# Histone-lysine N-methyltransferase NSD3 (NSD3), Homo sapiens (entries 1 to 192 of 384)

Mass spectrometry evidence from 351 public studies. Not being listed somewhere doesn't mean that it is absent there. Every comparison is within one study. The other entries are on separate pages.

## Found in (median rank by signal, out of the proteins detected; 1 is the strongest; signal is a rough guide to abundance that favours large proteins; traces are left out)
- mammary xenograft tumor (Homo sapiens with Mus musculus)	no. 210 of 8100 (1 study)
- tonsil	no. 240 of 5000 (1 study)
- IMR-32 cells	no. 280 of 3200 (1 study)
- D283 Med cells	no. 1100 of 9600 (1 study)
- MEL202 R625G-DEG cells	no. 990 of 7900 (1 study)
- iPSC-derived neural cells	no. 1200 of 8300 (1 study)
- JJN-3 cells	no. 1200 of 8400 (1 study)
- KG-1 cells	no. 1200 of 6000 (1 study)
- KBM-7 cells	no. 1400 of 7500 (1 study)
- iPSC-derived neuronal cells	no. 1500 of 7600 (1 study)
- NCI-H929 cells	no. 1600 of 8500 (1 study)
- CD8+ CAR-T cells	no. 1400 of 6400 (1 study)
- iPSC-derived midbrain progenitor cells	no. 1400 of 6700 (1 study)
- LP-1 cells	no. 1600 of 8100 (1 study)
- Caco-2 cells	no. 1700 of 7100 (2 studies, 190 to 3200)
- OCI-Ly1 cells	no. 1800 of 7900 (1 study)
- OPM-2 cells	no. 1900 of 8100 (1 study)
- T-ALL cells	no. 1900 of 7500 (1 study)
- BT-20 cells	no. 2000 of 8100 (1 study)
- TIG-3 cells	no. 1900 of 6700 (1 study)
- CD4+ T cells	no. 2100 of 7700 (2 studies, 1600 to 2500)
- Huh7 cells (Homo sapiens with Severe acute respiratory syndrome coronavirus 2)	no. 2000 of 7600 (1 study)
- Flp-In T-REx 293 cells	no. 2200 of 8300 (1 study)
- Huh7 cells (Homo sapiens with MERS coronavirus)	no. 2000 of 6900 (1 study)
- KG-1a cells	no. 1900 of 6000 (1 study)
- Flp-In 293 cells	no. 2200 of 7700 (1 study)
- proximal tubular epithelial cells	no. 2100 of 6400 (1 study)
- 293T cells	no. 2400 of 7600 (1 study)
- SEM cells	no. 2500 of 8100 (1 study)
- SK-N-BE(2) cells (Homo sapiens with Human alphaherpesvirus 3)	no. 2100 of 5600 (1 study)
- OCI-AML2 cells	no. 2200 of 6100 (1 study)
- 293T cells (Homo sapiens with Severe acute respiratory syndrome coronavirus 2)	no. 2400 of 7600 (1 study)
- fibroblasts (Homo sapiens with Murine respirovirus)	no. 2400 of 7300 (1 study)
- TEX cells	no. 2300 of 6800 (1 study)
- Calu-3 cells (Homo sapiens with Severe acute respiratory syndrome coronavirus 2)	no. 2500 of 7400 (3 studies, 2300 to 4700)
- RC-K8 cells	no. 2600 of 7800 (1 study)
- PL-21 cells	no. 2300 of 5700 (1 study)
- urothelial cells	no. 2700 of 7500 (1 study)
- urothelial cells (Homo sapiens with BK polyomavirus)	no. 2700 of 7500 (1 study)
- renal proximal tubular epithelial cells (Homo sapiens with BK polyomavirus)	no. 2700 of 7500 (1 study)
- renal proximal tubular epithelial cells	no. 2700 of 7500 (1 study)
- keratinocytes	no. 2200 of 4900 (1 study)
- COR-L24 cells	no. 2900 of 8500 (1 study)
- MOLT-4 cells	no. 2400 of 5600 (2 studies)
- HMC3 cells	no. 2900 of 8100 (2 studies, 1500 to 4300)
- fibroblasts (Homo sapiens with Human betaherpesvirus 5)	no. 2700 of 6900 (1 study)
- MOLM-13 cells	no. 2500 of 5800 (3 studies, 2400 to 3800)
- KCNR cells	no. 3000 of 8700 (1 study)
- medulloblastoma tumor	no. 3000 of 8300 (1 study)
- RS4;11 cells	no. 2500 of 5800 (1 study)
- PEO1 cells	no. 2600 of 6300 (1 study)
- HaCaT cells (Homo sapiens with Human alphaherpesvirus 1)	no. 2500 of 5800 (1 study)
- low-grade serous ovarian carcinoma cell lines	no. 2400 of 5500 (1 study)
- breast tumor	no. 2300 of 4600 (1 study)
- A549-ACE2 cells	no. 2700 of 6300 (1 study)
- induced neurons	no. 2900 of 7600 (3 studies, 1700 to 3600)
- 22Rv1 cells	no. 2900 of 7300 (1 study)
- OV231 cells	no. 2900 of 7200 (1 study)
- THP-1 macrophages (Homo sapiens with Vaccinia virus)	no. 2900 of 7200 (1 study)
- embryonic stem cells	no. 3200 of 9000 (3 studies, 2900 to 3400)
- MFM223 and MDA-MB-231 cells	no. 2800 of 6900 (1 study)
- 1321N1 cells	no. 3600 of 11000 (1 study)
- colon organoids	no. 3000 of 7500 (1 study)
- MAST109 cells	no. 3200 of 8700 (1 study)
- cultured breast cell line	no. 2900 of 6900 (1 study)
- OCI-AML5 cells	no. 2600 of 5900 (1 study)
- HFFF-TERT fibroblasts (Homo sapiens with human cytomegalovirus)	no. 2900 of 7300 (1 study)
- BT-549 cells	no. 2900 of 7200 (2 studies, 2100 to 3800)
- pancreatic cancer cells	no. 2600 of 5900 (2 studies, 2100 to 3200)
- MD55A3 cells	no. 3000 of 7700 (1 study)
- NALM-6 cells	no. 3100 of 8100 (1 study)
- peripheral blood AML blasts	no. 2600 of 5500 (1 study)
- EOL-1 cells	no. 2700 of 5900 (1 study)
- NB1 cells	no. 3200 of 8300 (2 studies, 1900 to 4500)
- THP-1 cells	no. 2600 of 5500 (6 studies, 1400 to 3300)
- A549-ACE2 cells (Homo sapiens with Severe acute respiratory syndrome coronavirus 2)	no. 2800 of 6300 (1 study)
- U937 cells	no. 2700 of 5800 (3 studies, 2400 to 2700)
- SIG-M5 cells	no. 2700 of 5800 (1 study)
- regulatory T cells	no. 2000 of 3100 (1 study)
- SNU-C5 cells (Homo sapiens with Escherichia coli)	no. 3500 of 9100 (1 study)
- N/TERT-1 keratinocytes	no. 3000 of 6900 (1 study)
- OCI-AML3 cells	no. 2800 of 6000 (1 study)
- LM2 cells	no. 3100 of 7400 (1 study)
- THP-1 macrophages	no. 2900 of 6300 (2 studies, 2700 to 3100)
- HEL cells	no. 2700 of 5500 (1 study)
- 1BR3-hTERT cells	no. 3200 of 7400 (1 study)
- soleus muscle	no. 2800 of 5800 (1 study)
- RH36 cells	no. 2400 of 4300 (1 study)
- iPSC-derived cortical neurons	no. 2800 of 5500 (2 studies, 2700 to 2800)
- ME-1 cells	no. 2800 of 5800 (1 study)
- medulloblastoma	no. 3300 of 7700 (2 studies, 2900 to 3700)
- SNU-C5 cells	no. 3300 of 8000 (1 study)
- UT-7 cells	no. 2900 of 5900 (1 study)
- iPSC-derived dopaminergic neurons	no. 3500 of 8800 (1 study)
- SW1990 cells	no. 3200 of 7000 (1 study)
- KYSE-270 cells	no. 3400 of 8300 (1 study)
- Calu-3 cells	no. 3300 of 7400 (2 studies, 1900 to 4600)
- HLE-B3 cells	no. 2600 of 4600 (1 study)
- MDA-MB-468 cells	no. 3500 of 8800 (2 studies, 3400 to 3700)
- Caco-2 cells (Homo sapiens with Severe acute respiratory syndrome coronavirus 2)	no. 3300 of 7400 (1 study)
- OVCAR-8 cells	no. 3000 of 6300 (2 studies, 2800 to 3300)
- A549 cells (Homo sapiens with Simian adenovirus Y25 with Severe acute respiratory syndrome coronavirus 2)	no. 3100 of 6400 (1 study)
- LS180 cells	no. 4000 of 11000 (1 study)
- SK-MEL-147 cells	no. 3500 of 8000 (1 study)
- LNCaP AI cells	no. 3200 of 6700 (1 study)
- KM12 cells	no. 3200 of 6700 (1 study)
- SK-N-BE(2) cells	no. 3100 of 6600 (2 studies, 1700 to 4600)
- Mono-Mac-6 cells	no. 3000 of 6000 (1 study)
- prostate cancer cells	no. 3600 of 8400 (2 studies, 2600 to 4600)
- giant cell tumor of bone cells	no. 3300 of 7000 (1 study)
- MM.1S cells	no. 3300 of 7000 (3 studies, 2500 to 4300)
- SH-SY5Y cells	no. 3500 of 8000 (10 studies, middle half 3200 to 4200)
- HPAC cells	no. 3100 of 6100 (1 study)
- Mast97 cells	no. 3700 of 8700 (1 study)
- HAP1 cells	no. 3400 of 7200 (8 studies, middle half 2800 to 3900)
- RKO cells	no. 3400 of 7000 (5 studies, 2900 to 4300)
- HEK293T cells	no. 3400 of 7200 (16 studies, middle half 2700 to 4800)
- iPSC-derived astrocytes (Homo sapiens with JC polyomavirus)	no. 3500 of 7600 (1 study)
- transplanted colon organoids	no. 3300 of 6700 (1 study)
- Ishikawa cells	no. 3300 of 6800 (1 study)
- AML cells	no. 3100 of 5800 (2 studies, 2100 to 4200)
- HepG2 cells	no. 3400 of 7200 (4 studies, 2400 to 6600)
- fibroblasts	no. 3500 of 7300 (3 studies, 2300 to 3900)
- A431 cells	no. 3700 of 7900 (1 study)
- cancer cell lines	no. 3400 of 6900 (2 studies, 2900 to 4000)
- SW620 cells	no. 3500 of 7200 (2 studies, 2400 to 4600)
- LS1034 cells	no. 3700 of 7900 (1 study)
- VCaP cells	no. 3500 of 7100 (1 study)
- cortical organoids	no. 3100 of 5400 (2 studies, 2900 to 3300)
- neural progenitor cells	no. 3600 of 7300 (3 studies, 2900 to 3800)
- SKM-1 cells	no. 3200 of 6000 (1 study)
- A549 cells (Homo sapiens with Influenza A virus)	no. 3900 of 8800 (2 studies, 3100 to 4800)
- GAMG cells	no. 3500 of 7000 (2 studies, 3100 to 3900)
- QBI-293 cells	no. 3600 of 7000 (1 study)
- ARPE-19 cells	no. 3900 of 8300 (1 study)
- 2-cell embryo	no. 3300 of 6100 (1 study)
- neurons	no. 3200 of 5800 (1 study)
- HT-1080 cells	no. 3900 of 8500 (2 studies, 3300 to 4600)
- MM6 cells	no. 3300 of 5900 (1 study)
- colon goblet cells	no. 3500 of 6800 (1 study)
- K562 cells	no. 3700 of 7200 (12 studies, middle half 3100 to 4400)
- cerebral organoids	no. 3600 of 6800 (4 studies, 2300 to 4400)
- MCF10A cells	no. 3400 of 6200 (2 studies, 1500 to 5300)
- HEL92.1.7 cells	no. 3300 of 5800 (1 study)
- PNT1A cells	no. 3200 of 5300 (1 study)
- lymphoma cell lines	no. 4200 of 9100 (1 study)
- PLB-985 cells	no. 3400 of 5900 (1 study)
- RD cells	no. 3900 of 7700 (2 studies, 3300 to 4500)
- kidney organoids	no. 2900 of 4200 (1 study)
- osteosarcoma cells	no. 3700 of 7100 (1 study)
- glioma stem cells	no. 4100 of 8500 (2 studies, 3700 to 4500)
- NB4 cells	no. 3400 of 6000 (1 study)
- hESC-derived organoids	no. 3800 of 7200 (1 study)
- peripheral blood mononuclear cells	no. 3500 of 6100 (2 studies)
- bone marrow mesenchymal stem cells	no. 3800 of 7100 (1 study)
- foreskin fibroblasts	no. 3100 of 4800 (1 study)
- A549 cells	no. 3900 of 7500 (11 studies, middle half 2900 to 4500)
- MV4-11 cells	no. 3700 of 6700 (5 studies, 2400 to 4300)
- peripheral blood leukemia cells	no. 3400 of 5600 (2 studies, 2800 to 3900)
- Huh7 cells	no. 3900 of 7500 (6 studies, 2000 to 6500)
- K029A cells	no. 3700 of 6600 (1 study)
- HEK293 cells	no. 3800 of 7100 (22 studies, middle half 2800 to 4400)
- MCF-7 cells	no. 3900 of 7400 (11 studies, middle half 3600 to 4600)
- SU.86.86 cells	no. 4100 of 7900 (1 study)
- HCT116 cells	no. 3700 of 6700 (9 studies, middle half 3500 to 4200)
- HFFF-TERT fibroblasts (Homo sapiens with Vaccinia virus)	no. 3800 of 6900 (2 studies, 3600 to 4000)
- LPS141 cells	no. 4100 of 8200 (1 study)
- HaCaT cells	no. 4200 of 8400 (3 studies, 2500 to 5600)
- iPSC-derived cardiomyocytes	no. 4200 of 8500 (2 studies, 3900 to 4500)
- iPSC-derived retinal pigment epithelium	no. 4000 of 7600 (1 study)
- SKOV3-IP1 cells	no. 3700 of 6300 (1 study)
- Jurkat cells	no. 4000 of 7500 (9 studies, middle half 3400 to 4400)
- ML-2 cells	no. 3500 of 5800 (1 study)
- SK-MEL-239 cells	no. 3200 of 4700 (1 study)
- iPSC-derived astrocytes	no. 3400 of 5200 (1 study)
- hTERT RPE-1 cells	no. 4100 of 7800 (2 studies, 2800 to 5400)
- SUM159PT cells	no. 3700 of 6400 (3 studies, 2500 to 4500)
- U2OS cells	no. 3900 of 7000 (8 studies, middle half 3700 to 4200)
- BE(2)-C cells	no. 4000 of 7400 (1 study)
- Huh7 cells (Homo sapiens with SARS coronavirus)	no. 3800 of 6500 (1 study)
- double-positive cells	no. 3600 of 5800 (1 study)
- SK-MEL-28 cells	no. 4900 of 11000 (1 study)
- NCI-H660 cells	no. 4600 of 9500 (1 study)
- A375 cells	no. 4200 of 8000 (3 studies, 4200 to 5000)
- gastric cancer cell lines	no. 4100 of 7500 (1 study)
- glioblastoma cells	no. 4100 of 7200 (1 study)
- Kasumi-1 cells	no. 3700 of 5900 (1 study)
- induced pluripotent stem cells	no. 4200 of 7800 (7 studies, 3800 to 5300)
- ERα-CALUX cells	no. 3300 of 4700 (1 study)
- T cells	no. 3400 of 5100 (1 study)
- HFFF-TERT fibroblasts (Homo sapiens with Human betaherpesvirus 5)	no. 4000 of 7000 (2 studies, 2700 to 5400)
- TT cells	no. 4300 of 8100 (1 study)